Title: 4-Hydroxydodec-6-enoic acid

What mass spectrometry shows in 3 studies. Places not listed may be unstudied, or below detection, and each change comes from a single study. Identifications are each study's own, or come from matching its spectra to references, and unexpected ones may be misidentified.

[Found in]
* larva (Danio rerio) — 1 study
* fibroblasts (Homo sapiens) — 1 study
* skeletal muscle (Mus musculus) — 1 study
* soft tissue sarcoma (Mus musculus) — 1 study